Protein content of human intrahepatic cholangiocarcinoma arising in non-cirrhotic liver (rows 1–420 of 4624)

Surgically removed intrahepatic cholangiocarcinomas, cancers of the bile duct epithelium within the liver, were snap-frozen, sectioned through the tumour area and analysed whole by label-free mass spectrometry. These tumours arose in livers without cirrhosis. Cholangiocarcinomas typically have a dense fibrous stroma around the malignant glands.

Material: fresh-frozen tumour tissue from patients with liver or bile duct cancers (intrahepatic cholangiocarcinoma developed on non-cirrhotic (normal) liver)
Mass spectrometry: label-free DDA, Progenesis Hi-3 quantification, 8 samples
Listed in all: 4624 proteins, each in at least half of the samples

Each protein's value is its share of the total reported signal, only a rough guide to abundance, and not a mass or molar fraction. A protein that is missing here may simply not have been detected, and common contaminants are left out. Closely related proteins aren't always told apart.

| symbol | protein name | share (ppm) |
| --- | --- | --- |
| ACTA2 | Actin, aortic smooth muscle | 31000 |
| ACTG1 | Actin, cytoplasmic 2 | 30000 |
| CANX | Calnexin | 23000 |
| ATP5F1B | ATP synthase F(1) complex subunit beta, mitochondrial | 21000 |
| KRT18 | Keratin, type I cytoskeletal 18 | 20000 |
| KRT8 | Keratin, type II cytoskeletal 8 | 19000 |
| VIM | Vimentin | 16000 |
| HBB | Hemoglobin subunit beta | 13000 |
| KRT7 | Keratin, type II cytoskeletal 7 | 11000 |
| VDAC1 | Non-selective voltage-gated ion channel VDAC1 | 9500 |
| ALB | Albumin | 9400 |
| HBD | Hemoglobin subunit delta | 8200 |
| COX5A | Cytochrome c oxidase subunit 5A, mitochondrial | 7900 |
| SLC25A6 | ADP/ATP translocase 3 | 7700 |
| CALR | Calreticulin | 7200 |
| TUBA1A | Tubulin alpha-1A chain | 7000 |
| ATP5F1A | ATP synthase F(1) complex subunit alpha, mitochondrial | 6700 |
| KRT19 | Keratin, type I cytoskeletal 19 | 6700 |
| HSPB1 | Heat shock protein beta-1 | 6300 |
| FN1 | Fibronectin | 5400 |
| CALM1 | Calmodulin | 5100 |
| GAPDH | Glyceraldehyde-3-phosphate dehydrogenase | 4800 |
| IGFBP3 | Insulin-like growth factor-binding protein 3 | 4600 |
| ANXA2 | Annexin A2 | 4600 |
| FLNA | Filamin-A | 4300 |
| TUBB4A | Tubulin beta-4A chain | 4300 |
| LUM | Lumican | 4200 |
| TGFBI | Transforming growth factor-beta-induced protein ig-h3 | 4000 |
| RTN4 | Reticulon-4 | 3800 |
| CYB5R3 | NADH-cytochrome b5 reductase 3 | 3800 |
| LGALS1 | Galectin-1 | 3500 |
| HSPA5 | Endoplasmic reticulum chaperone BiP | 3500 |
| COL14A1 | Collagen alpha-1(XIV) chain | 3500 |
| RPN2 | Dolichyl-diphosphooligosaccharide--protein glycosyltransferase subunit 2 | 3500 |
| ANXA5 | Annexin A5 | 3400 |
| MPO | Myeloperoxidase | 3300 |
| NPM1 | Nucleophosmin | 3300 |
| TUBB3 | Tubulin beta-3 chain | 3200 |
| PGRMC1 | Membrane-associated progesterone receptor component 1 | 3100 |
| HBA1 | Hemoglobin subunit alpha | 3000 |
| LMAN2 | Vesicular integral-membrane protein VIP36 | 3000 |
| APOA1 | Apolipoprotein A-I | 3000 |
| RPN1 | Dolichyl-diphosphooligosaccharide--protein glycosyltransferase subunit 1 | 3000 |
| DDOST | Dolichyl-diphosphooligosaccharide--protein glycosyltransferase 48 kDa subunit | 2900 |
| MAOB | Amine oxidase [flavin-containing] B | 2900 |
| POSTN | Periostin | 2900 |
| IGKC | Immunoglobulin kappa constant | 2900 |
| ATP5PD | ATP synthase peripheral stalk subunit d, mitochondrial | 2900 |
| MFAP4 | Microfibril-associated glycoprotein 4 | 2900 |
| ATP1A1 | Sodium/potassium-transporting ATPase subunit alpha-1 | 2800 |
| ITGB1 | Integrin beta-1 | 2800 |
| P4HB | Protein disulfide-isomerase | 2800 |
| PHB1 | Prohibitin 1 | 2700 |
| ANXA4 | Annexin A4 | 2700 |
| HLA-A | HLA class I histocompatibility antigen, A alpha chain | 2700 |
| PDIA3 | Protein disulfide-isomerase A3 | 2700 |
| TMED10 | Transmembrane emp24 domain-containing protein 10 | 2700 |
| S100A9 | Protein S100-A9 | 2600 |
| HNRNPA2B1 | Heterogeneous nuclear ribonucleoproteins A2/B1 | 2600 |
| IGHG1 | Immunoglobulin heavy constant gamma 1 | 2600 |
| PHB2 | Prohibitin-2 | 2500 |
| TUBB | Tubulin beta chain | 2500 |
| RPLP2 | Large ribosomal subunit protein P2 | 2500 |
| SDHA | Succinate dehydrogenase [ubiquinone] flavoprotein subunit, mitochondrial | 2400 |
| SLC25A5 | ADP/ATP translocase 2 | 2400 |
| ACTN1 | Alpha-actinin-1 | 2400 |
| HSPD1 | 60 kDa heat shock protein, mitochondrial | 2400 |
| HADHA | Trifunctional enzyme subunit alpha, mitochondrial | 2400 |
| HSPA8 | Heat shock cognate 71 kDa protein | 2300 |
| DES | Desmin | 2300 |
| H2BC12 | Histone H2B type 1-K | 2300 |
| SOD2 | Superoxide dismutase [Mn], mitochondrial | 2200 |
| LTF | Lactotransferrin | 2200 |
| SERPINH1 | Serpin H1 | 2100 |
| CLTC | Clathrin heavy chain 1 | 2100 |
| RPS27A | Ubiquitin-ribosomal protein eS31 fusion protein | 2100 |
| AQP1 | Aquaporin-1 | 2100 |
| RAB1A | Ras-related protein Rab-1A | 2100 |
| YWHAZ | 14-3-3 protein zeta/delta | 2100 |
| ITGAM | Integrin alpha-M | 2000 |
| HADHB | Trifunctional enzyme subunit beta, mitochondrial | 2000 |
| SSR1 | Translocon-associated protein subunit alpha | 2000 |
| HSD17B11 | Estradiol 17-beta-dehydrogenase 11 | 2000 |
| COL12A1 | Collagen alpha-1(XII) chain | 1900 |
| SSR4 | Translocon-associated protein subunit delta | 1900 |
| TF | Serotransferrin | 1900 |
| TMED2 | Transmembrane emp24 domain-containing protein 2 | 1900 |
| VDAC2 | Non-selective voltage-gated ion channel VDAC2 | 1800 |
| HSP90B1 | Endoplasmin | 1800 |
| VTN | Vitronectin | 1800 |
| EPHX1 | Epoxide hydrolase 1 | 1800 |
| S100A11 | Protein S100-A11 | 1700 |
| HSPA1A | Heat shock 70 kDa protein 1A | 1700 |
| ARL6IP5 | PRA1 family protein 3 | 1700 |
| ATP5F1D | ATP synthase F(1) complex subunit delta, mitochondrial | 1700 |
| PPIA | Peptidyl-prolyl cis-trans isomerase A | 1600 |
| CTNNA1 | Catenin alpha-1 | 1600 |
| MT-CO2 | Cytochrome c oxidase subunit 2 | 1600 |
| APMAP | Adipocyte plasma membrane-associated protein | 1600 |
| ENO1 | Alpha-enolase | 1600 |
| PON2 | Serum paraoxonase/arylesterase 2 | 1600 |
| TPP1 | Tripeptidyl-peptidase 1 | 1500 |
| LMNA | Prelamin-A/C | 1500 |
| PRTN3 | Myeloblastin | 1500 |
| ABCA6 | ATP-binding cassette sub-family A member 6 | 1500 |
| COL18A1 | Collagen alpha-1(XVIII) chain | 1500 |
| HSPG2 | Basement membrane-specific heparan sulfate proteoglycan core protein | 1500 |
| HSPA6 | Heat shock 70 kDa protein 6 | 1400 |
| CFL1 | Cofilin-1 | 1400 |
| ACTC1 | Actin, alpha cardiac muscle 1 | 1400 |
| UQCRC1 | Cytochrome b-c1 complex subunit 1, mitochondrial | 1400 |
| SLC25A3 | Solute carrier family 25 member 3 | 1400 |
| EEF1A2 | Elongation factor 1-alpha 2 | 1400 |
| APOE | Apolipoprotein E | 1400 |
| RAP1B | Ras-related protein Rap-1b | 1400 |
| CKAP4 | Cytoskeleton-associated protein 4 | 1400 |
| PFN1 | Profilin-1 | 1300 |
| GSN | Gelsolin | 1300 |
| RPLP0 | Large ribosomal subunit protein uL10 | 1300 |
| PCYOX1 | Prenylcysteine oxidase 1 | 1300 |
| HSPA2 | Heat shock-related 70 kDa protein 2 | 1300 |
| PDIA6 | Protein disulfide-isomerase A6 | 1300 |
| AEBP1 | Adipocyte enhancer-binding protein 1 | 1300 |
| COX7A2 | Cytochrome c oxidase subunit 7A2, mitochondrial | 1300 |
| ANPEP | Aminopeptidase N | 1300 |
| H4C1 | Histone H4 | 1300 |
| LAMP2 | Lysosome-associated membrane glycoprotein 2 | 1300 |
| HNRNPA1 | Heterogeneous nuclear ribonucleoprotein A1 | 1300 |
| VDAC3 | Non-selective voltage-gated ion channel VDAC3 | 1300 |
| SPTAN1 | Spectrin alpha chain, non-erythrocytic 1 | 1300 |
| RAB5C | Ras-related protein Rab-5C | 1200 |
| COX4I1 | Cytochrome c oxidase subunit 4 isoform 1, mitochondrial | 1200 |
| UGT1A9 | UDP-glucuronosyltransferase 1A9 | 1200 |
| ATP1B1 | Sodium/potassium-transporting ATPase subunit beta-1 | 1200 |
| HSPA9 | Stress-70 protein, mitochondrial | 1200 |
| SQOR | Sulfide:quinone oxidoreductase, mitochondrial | 1200 |
| DECR1 | 2,4-dienoyl-CoA reductase [(3E)-enoyl-CoA-producing], mitochondrial | 1200 |
| RHOC | Rho-related GTP-binding protein RhoC | 1200 |
| CDC42 | Cell division control protein 42 homolog | 1200 |
| CTSD | Cathepsin D | 1200 |
| HSP90AA1 | Heat shock protein HSP 90-alpha | 1200 |
| LGALS4 | Galectin-4 | 1200 |
| TPI1 | Triosephosphate isomerase | 1200 |
| HSP90AB1 | Heat shock protein HSP 90-beta | 1200 |
| RAB7A | Ras-related protein Rab-7a | 1200 |
| RAB10 | Ras-related protein Rab-10 | 1200 |
| H1-3 | Histone H1.3 | 1200 |
| S100A10 | Protein S100-A10 | 1200 |
| SUSD2 | Sushi domain-containing protein 2 | 1100 |
| RBM3 | RNA-binding protein 3 | 1100 |
| CTSG | Cathepsin G | 1100 |
| ARHGAP1 | Rho GTPase-activating protein 1 | 1100 |
| ARF3 | ADP-ribosylation factor 3 | 1100 |
| MVP | Major vault protein | 1100 |
| SERPINF1 | Pigment epithelium-derived factor | 1100 |
| ILVBL | 2-hydroxyacyl-CoA lyase 2 | 1100 |
| ASAH1 | Acid ceramidase | 1100 |
| RAB11A | Ras-related protein Rab-11A | 1100 |
| PRDX3 | Thioredoxin-dependent peroxide reductase, mitochondrial | 1100 |
| NONO | Non-POU domain-containing octamer-binding protein | 1100 |
| ACTN4 | Alpha-actinin-4 | 1100 |
| MDH2 | Malate dehydrogenase, mitochondrial | 1100 |
| GNB4 | Guanine nucleotide-binding protein subunit beta-4 | 1100 |
| STOM | Stomatin | 1100 |
| MGST3 | Glutathione S-transferase 3, mitochondrial | 1100 |
| EEF2 | Elongation factor 2 | 1100 |
| HNRNPC | Heterogeneous nuclear ribonucleoproteins C1/C2 | 1100 |
| C3 | Complement C3 | 1000 |
| VAT1 | Synaptic vesicle membrane protein VAT-1 homolog | 1000 |
| TAGLN2 | Transgelin-2 | 1000 |
| SURF4 | Surfeit locus protein 4 | 1000 |
| RPL7 | Large ribosomal subunit protein uL30 | 1000 |
| CALU | Calumenin | 1000 |
| XRCC5 | X-ray repair cross-complementing protein 5 | 990 |
| PLEC | Plectin | 990 |
| UQCRB | Cytochrome b-c1 complex subunit 7 | 990 |
| TNC | Tenascin | 990 |
| EEF1A1 | Elongation factor 1-alpha 1 | 980 |
| LMAN1 | Protein ERGIC-53 | 970 |
| ATP5PO | ATP synthase peripheral stalk subunit OSCP, mitochondrial | 960 |
| CYC1 | Cytochrome c1, heme protein, mitochondrial | 960 |
| ATP5MF | ATP synthase F(0) complex subunit f, mitochondrial | 960 |
| ATP2A2 | Sarcoplasmic/endoplasmic reticulum calcium ATPase 2 | 950 |
| IGLL5 | Immunoglobulin lambda-like polypeptide 5 | 950 |
| LRRC59 | Leucine-rich repeat-containing protein 59 | 940 |
| TMED7 | Transmembrane emp24 domain-containing protein 7 | 940 |
| ATP5PB | ATP synthase peripheral stalk subunit b, mitochondrial | 930 |
| GANAB | Neutral alpha-glucosidase AB | 930 |
| ATP5F1C | ATP synthase F(1) complex subunit gamma, mitochondrial | 920 |
| RALA | Ras-related protein Ral-A | 920 |
| AZU1 | Azurocidin | 920 |
| ATP5PF | ATP synthase peripheral stalk subunit F6, mitochondrial | 910 |
| PKM | Pyruvate kinase PKM | 910 |
| GET3 | ATPase GET3 | 910 |
| NDUFS2 | NADH dehydrogenase [ubiquinone] iron-sulfur protein 2, mitochondrial | 910 |
| SPTBN1 | Spectrin beta chain, non-erythrocytic 1 | 910 |
| JUP | Junction plakoglobin | 910 |
| RPL9 | Large ribosomal subunit protein uL6 | 900 |
| POR | NADPH--cytochrome P450 reductase | 900 |
| CERS2 | Ceramide synthase 2 | 900 |
| C1QBP | Complement component 1 Q subcomponent-binding protein, mitochondrial | 890 |
| UQCRC2 | Cytochrome b-c1 complex subunit 2, mitochondrial | 890 |
| FIS1 | Mitochondrial fission 1 protein | 890 |
| CLU | Clusterin | 880 |
| EPCAM | Epithelial cell adhesion molecule | 880 |
| ANXA6 | Annexin A6 | 880 |
| HSD17B4 | Peroxisomal multifunctional enzyme type 2 | 870 |
| HNRNPU | Heterogeneous nuclear ribonucleoprotein U | 870 |
| IMMT | MICOS complex subunit MIC60 | 870 |
| ESYT1 | Extended synaptotagmin-1 | 850 |
| VAPA | Vesicle-associated membrane protein-associated protein A | 850 |
| MLEC | Malectin | 850 |
| TOMM22 | Mitochondrial import receptor subunit TOM22 homolog | 840 |
| ACAA2 | 3-ketoacyl-CoA thiolase, mitochondrial | 840 |
| TMED9 | Transmembrane emp24 domain-containing protein 9 | 840 |
| CYB5A | Cytochrome b5 | 840 |
| CP | Ceruloplasmin | 830 |
| TOMM20 | Mitochondrial import receptor subunit TOM20 homolog | 830 |
| HLA-DRA | HLA class II histocompatibility antigen, DR alpha chain | 820 |
| ITGAV | Integrin alpha-V | 820 |
| RPL6 | Large ribosomal subunit protein eL6 | 820 |
| PGRMC2 | Membrane-associated progesterone receptor component 2 | 820 |
| RPLP1 | Large ribosomal subunit protein P1 | 820 |
| UGGT1 | UDP-glucose:glycoprotein glucosyltransferase 1 | 820 |
| MYOF | Myoferlin | 810 |
| HYOU1 | Hypoxia up-regulated protein 1 | 810 |
| RPL3 | Large ribosomal subunit protein uL3 | 800 |
| RAB6B | Ras-related protein Rab-6B | 800 |
| PDHA1 | Pyruvate dehydrogenase E1 component subunit alpha, somatic form, mitochondrial | 800 |
| SFPQ | Splicing factor, proline- and glutamine-rich | 790 |
| GGT5 | Glutathione hydrolase 5 proenzyme | 780 |
| TUBA1C | Tubulin alpha-1C chain | 780 |
| RPSA | Small ribosomal subunit protein uS2 | 770 |
| SRSF7 | Serine/arginine-rich splicing factor 7 | 770 |
| GLUD1 | Glutamate dehydrogenase 1, mitochondrial | 770 |
| ASPH | Aspartyl/asparaginyl beta-hydroxylase | 770 |
| GNAI2 | Guanine nucleotide-binding protein G(i) subunit alpha-2 | 760 |
| PEBP1 | Phosphatidylethanolamine-binding protein 1 | 760 |
| PTBP1 | Polypyrimidine tract-binding protein 1 | 760 |
| PDHB | Pyruvate dehydrogenase E1 component subunit beta, mitochondrial | 760 |
| HNRNPK | Heterogeneous nuclear ribonucleoprotein K | 750 |
| RPS4X | Small ribosomal subunit protein eS4, X isoform | 750 |
| AIFM1 | Apoptosis-inducing factor 1, mitochondrial | 750 |
| PPIB | Peptidyl-prolyl cis-trans isomerase B | 750 |
| CS | Citrate synthase, mitochondrial | 740 |
| XRCC6 | X-ray repair cross-complementing protein 6 | 740 |
| HACD3 | Very-long-chain (3R)-3-hydroxyacyl-CoA dehydratase 3 | 740 |
| COX5B | Cytochrome c oxidase subunit 5B, mitochondrial | 730 |
| FDXR | NADPH:adrenodoxin oxidoreductase, mitochondrial | 730 |
| TMT1A | Thiol S-methyltransferase TMT1A | 720 |
| HP1BP3 | Heterochromatin protein 1-binding protein 3 | 720 |
| TMEM205 | Transmembrane protein 205 | 720 |
| TPM4 | Tropomyosin alpha-4 chain | 720 |
| AHNAK | Neuroblast differentiation-associated protein AHNAK | 710 |
| ACADVL | Very long-chain specific acyl-CoA dehydrogenase, mitochondrial | 710 |
| HNRNPH1 | Heterogeneous nuclear ribonucleoprotein H | 710 |
| ENO2 | Gamma-enolase | 710 |
| DLD | Dihydrolipoyl dehydrogenase, mitochondrial | 710 |
| ALDH2 | Aldehyde dehydrogenase, mitochondrial | 710 |
| ORM1 | Alpha-1-acid glycoprotein 1 | 710 |
| CDH1 | Cadherin-1 | 710 |
| RPS3 | Small ribosomal subunit protein uS3 | 710 |
| NNT | NAD(P) transhydrogenase, mitochondrial | 710 |
| PGK1 | Phosphoglycerate kinase 1 | 700 |
| DAD1 | Dolichyl-diphosphooligosaccharide--protein glycosyltransferase subunit DAD1 | 700 |
| TLN1 | Talin-1 | 700 |
| SLC25A13 | Electrogenic aspartate/glutamate antiporter SLC25A13, mitochondrial | 700 |
| NCL | Nucleolin | 690 |
| RPL18 | Large ribosomal subunit protein eL18 | 690 |
| HSPE1 | 10 kDa heat shock protein, mitochondrial | 690 |
| GSTP1 | Glutathione S-transferase P | 690 |
| FLNB | Filamin-B | 690 |
| LMNB1 | Lamin-B1 | 680 |
| RAB1B | Ras-related protein Rab-1B | 680 |
| CPT1A | Carnitine O-palmitoyltransferase 1, liver isoform | 680 |
| CAPN1 | Calpain-1 catalytic subunit | 680 |
| HNRNPA3 | Heterogeneous nuclear ribonucleoprotein A3 | 680 |
| SEC61A1 | Protein transport protein Sec61 subunit alpha isoform 1 | 680 |
| NCEH1 | Neutral cholesterol ester hydrolase 1 | 660 |
| SFXN3 | Sideroflexin-3 | 660 |
| MTCH2 | Mitochondrial carrier homolog 2 | 660 |
| NDUFS3 | NADH dehydrogenase [ubiquinone] iron-sulfur protein 3, mitochondrial | 660 |
| SDHB | Succinate dehydrogenase [ubiquinone] iron-sulfur subunit, mitochondrial | 650 |
| ECH1 | Delta(3,5)-Delta(2,4)-dienoyl-CoA isomerase, mitochondrial | 650 |
| NOMO2 | BOS complex subunit NOMO2 | 650 |
| VCL | Vinculin | 650 |
| RPS2 | Small ribosomal subunit protein uS5 | 650 |
| CYB5B | Cytochrome b5 type B | 650 |
| TAPBP | Tapasin | 650 |
| CYB5R1 | NADH-cytochrome b5 reductase 1 | 650 |
| YWHAE | 14-3-3 protein epsilon | 650 |
| PRELP | Prolargin | 640 |
| FBLN1 | Fibulin-1 | 640 |
| SCARB2 | Lysosome membrane protein 2 | 640 |
| ITGA1 | Integrin alpha-1 | 640 |
| NIPSNAP1 | Protein NipSnap homolog 1 | 640 |
| HNRNPL | Heterogeneous nuclear ribonucleoprotein L | 630 |
| HM13 | Signal peptide peptidase | 630 |
| NAP1L1 | Nucleosome assembly protein 1-like 1 | 630 |
| ANXA13 | Annexin A13 | 630 |
| HSD17B12 | Very-long-chain 3-oxoacyl-CoA reductase | 630 |
| HNRNPUL2 | Heterogeneous nuclear ribonucleoprotein U-like protein 2 | 620 |
| DHX9 | ATP-dependent RNA helicase A | 620 |
| CAPNS1 | Calpain small subunit 1 | 620 |
| STT3A | Dolichyl-diphosphooligosaccharide--protein glycosyltransferase subunit STT3A | 620 |
| ERGIC1 | Endoplasmic reticulum-Golgi intermediate compartment protein 1 | 620 |
| EEF1G | Elongation factor 1-gamma | 620 |
| HNRNPM | Heterogeneous nuclear ribonucleoprotein M | 620 |
| RPS8 | Small ribosomal subunit protein eS8 | 620 |
| MGST1 | Microsomal glutathione S-transferase 1 | 620 |
| SRSF3 | Serine/arginine-rich splicing factor 3 | 620 |
| ALCAM | CD166 antigen | 610 |
| LAMA5 | Laminin subunit alpha-5 | 610 |
| TOMM40 | Mitochondrial import receptor subunit TOM40 homolog | 610 |
| BGN | Biglycan | 610 |
| M6PR | Cation-dependent mannose-6-phosphate receptor | 610 |
| GNAS | Guanine nucleotide-binding protein G(s) subunit alpha isoforms XLas | 590 |
| TMEM43 | Transmembrane protein 43 | 590 |
| MIF | Macrophage migration inhibitory factor | 590 |
| SCCPDH | Saccharopine dehydrogenase-like oxidoreductase | 590 |
| STAB1 | Stabilin-1 | 590 |
| CTNND1 | Catenin delta-1 | 590 |
| RPL13A | Large ribosomal subunit protein uL13 | 590 |
| A1BG | Alpha-1B-glycoprotein | 580 |
| ITIH1 | Inter-alpha-trypsin inhibitor heavy chain H1 | 580 |
| GTF2I | General transcription factor II-I | 580 |
| AP2A1 | AP-2 complex subunit alpha-1 | 580 |
| NDUFS1 | NADH-ubiquinone oxidoreductase 75 kDa subunit, mitochondrial | 570 |
| RPL15 | Large ribosomal subunit protein eL15 | 570 |
| CAP1 | Adenylyl cyclase-associated protein 1 | 570 |
| IDH2 | Isocitrate dehydrogenase [NADP], mitochondrial | 570 |
| THBS1 | Thrombospondin-1 | 570 |
| SLC39A7 | Zinc transporter SLC39A7 | 570 |
| SEC22B | Vesicle-trafficking protein SEC22b | 570 |
| TXNDC5 | Thioredoxin domain-containing protein 5 | 560 |
| MAOA | Amine oxidase [flavin-containing] A | 560 |
| SLC25A1 | Tricarboxylate transport protein, mitochondrial | 560 |
| CCDC47 | PAT complex subunit CCDC47 | 560 |
| PLIN3 | Perilipin-3 | 560 |
| ATL3 | Atlastin-3 | 560 |
| RPL11 | Large ribosomal subunit protein uL5 | 550 |
| RPS5 | Small ribosomal subunit protein uS7 | 550 |
| MATR3 | Matrin-3 | 550 |
| CRYZ | Quinone oxidoreductase | 550 |
| RPL12 | Large ribosomal subunit protein uL11 | 550 |
| GNB1 | Guanine nucleotide-binding protein G(I)/G(S)/G(T) subunit beta-1 | 550 |
| FBLN5 | Fibulin-5 | 550 |
| ATP5MG | ATP synthase F(0) complex subunit g, mitochondrial | 550 |
| PDCD6 | Programmed cell death protein 6 | 550 |
| RAB2B | Ras-related protein Rab-2B | 540 |
| PGAM1 | Phosphoglycerate mutase 1 | 540 |
| IGHG2 | Immunoglobulin heavy constant gamma 2 | 540 |
| BSG | Basigin | 540 |
| RPL4 | Large ribosomal subunit protein uL4 | 540 |
| UQCRFS1 | Cytochrome b-c1 complex subunit Rieske, mitochondrial | 540 |
| H1-0 | Histone H1.0 | 540 |
| EIF4A1 | Eukaryotic initiation factor 4A-I | 540 |
| HNRNPD | Heterogeneous nuclear ribonucleoprotein D0 | 530 |
| SSR3 | Translocon-associated protein subunit gamma | 530 |
| AGR2 | Anterior gradient protein 2 homolog | 530 |
| SERPINA1 | Alpha-1-antitrypsin | 530 |
| EHHADH | Peroxisomal bifunctional enzyme | 530 |
| RPS15A | Small ribosomal subunit protein uS8 | 530 |
| SLC25A24 | Mitochondrial adenyl nucleotide antiporter SLC25A24 | 530 |
| NDUFB9 | NADH dehydrogenase [ubiquinone] 1 beta subcomplex subunit 9 | 520 |
| VCP | Transitional endoplasmic reticulum ATPase | 520 |
| HSD17B2 | 17-beta-hydroxysteroid dehydrogenase type 2 | 520 |
| SND1 | Staphylococcal nuclease domain-containing protein 1 | 520 |
| ENTPD1 | Ectonucleoside triphosphate diphosphohydrolase 1 | 520 |
| LDHA | L-lactate dehydrogenase A chain | 510 |
| FGB | Fibrinogen beta chain | 510 |
| PRSS2 | Trypsin-2 | 510 |
| H1-5 | Histone H1.5 | 510 |
| ITIH2 | Inter-alpha-trypsin inhibitor heavy chain H2 | 510 |
| GPD2 | Glycerol-3-phosphate dehydrogenase, mitochondrial | 510 |
| MTX2 | Metaxin-2 | 500 |
| OGDH | 2-oxoglutarate dehydrogenase complex component E1 | 500 |
| CLPTM1 | Putative lipid scramblase CLPTM1 | 500 |
| NDUFA9 | NADH dehydrogenase [ubiquinone] 1 alpha subcomplex subunit 9, mitochondrial | 500 |
| ARPC2 | Actin-related protein 2/3 complex subunit 2 | 500 |
| CES1 | Liver carboxylesterase 1 | 490 |
| VNN1 | Pantetheinase | 490 |
| MYL9 | Myosin regulatory light polypeptide 9 | 490 |
| BPI | Bactericidal permeability-increasing protein | 490 |
| RBMX | RNA-binding motif protein, X chromosome | 490 |
| RCN1 | Reticulocalbin-1 | 490 |
| DLAT | Dihydrolipoyllysine-residue acetyltransferase component of pyruvate dehydrogenase complex, mitochondrial | 490 |
| RPS13 | Small ribosomal subunit protein uS15 | 490 |
| SLC25A4 | ADP/ATP translocase 1 | 490 |
| RAB11B | Ras-related protein Rab-11B | 490 |
| CAT | Catalase | 490 |
| TAGLN | Transgelin | 490 |
| RAB14 | Ras-related protein Rab-14 | 490 |
| RPL7A | Large ribosomal subunit protein eL8 | 490 |
| PRDX1 | Peroxiredoxin-1 | 490 |
| ANXA1 | Annexin A1 | 480 |
| SUB1 | Activated RNA polymerase II transcriptional coactivator p15 | 480 |
| STX7 | Syntaxin-7 | 480 |
| TST | Thiosulfate sulfurtransferase | 480 |
| LYZ | Lysozyme C | 480 |
| SFXN1 | Sideroflexin-1 | 480 |
| NAPA | Alpha-soluble NSF attachment protein | 470 |
| ACTR3 | Actin-related protein 3 | 470 |
| EEF1B2 | Elongation factor 1-beta | 470 |
| BCAP31 | B-cell receptor-associated protein 31 | 470 |
| NDUFA4 | Cytochrome c oxidase subunit NDUFA4 | 470 |
| RCN2 | Reticulocalbin-2 | 470 |
| NAT10 | RNA cytidine acetyltransferase | 470 |
| GGT1 | Glutathione hydrolase 1 proenzyme | 470 |
| MYL12B | Myosin regulatory light chain 12B | 460 |
| GNAI3 | Guanine nucleotide-binding protein G(i) subunit alpha-3 | 460 |
| NDUFA5 | NADH dehydrogenase [ubiquinone] 1 alpha subcomplex subunit 5 | 460 |
| RPS10 | Small ribosomal subunit protein eS10 | 460 |
| SLC25A11 | Mitochondrial 2-oxoglutarate/malate carrier protein | 460 |
| LAMC1 | Laminin subunit gamma-1 | 460 |
| COPA | Coatomer subunit alpha | 460 |
| ACAT1 | Acetyl-CoA acetyltransferase, mitochondrial | 460 |
| MTARC2 | Mitochondrial amidoxime reducing component 2 | 460 |
| RPL23A | Large ribosomal subunit protein uL23 | 460 |
| SRSF1 | Serine/arginine-rich splicing factor 1 | 460 |

The cholangiocyte keratins KRT7, KRT8, KRT18 and KRT19 rank near the top, alongside smooth-muscle actin, vimentin, lumican, periostin and collagen XIV from the tumour stroma. Haemoglobin chains, albumin and immunoglobulin reflect the blood and plasma held in the tissue.